Amidohydrolase family protein (SAUSA300_2517), Staphylococcus aureus

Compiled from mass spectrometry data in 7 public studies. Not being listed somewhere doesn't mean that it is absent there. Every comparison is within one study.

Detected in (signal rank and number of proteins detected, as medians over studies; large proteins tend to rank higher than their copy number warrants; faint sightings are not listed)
cultured cells [#510 of 1400 (7 studies, 260 to 790)]

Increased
cells of Staphylococcus aureus USA300 LAC grown in TSB | 6 h vs 3 h of growth | 1.7× (n=4)
cells of Staphylococcus aureus USA300 LAC grown in TSB | 16 h vs 3 h of growth | 2.8× (n=4)
secreted proteins from Staphylococcus aureus USA300 LAC cultures grown in TSB | 6 h vs 3 h of growth | 1.7× (n=4)
secreted proteins from Staphylococcus aureus USA300 LAC cultures grown in TSB | 16 h vs 3 h of growth | 2.4× (n=4)
Staphylococcus aureus JE2 (MRSA) cultures grown on agar | growth on bovine serum vs growth on BHI | 1.9× (n=5)

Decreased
Staphylococcus aureus USA300 LAC wild-type cells grown in TSB | 500 µM 2,2-dipyridyl (6 h) vs untreated | 2.5× (n=3)
Staphylococcus aureus USA300 Lac (JE2) cells | 6 µM L15 (5 h) vs DMSO | 3.3× (n=4)
Staphylococcus aureus JE2 (MRSA) cultures grown on agar | growth in milk vs growth on bovine serum | 1.7× (n=5)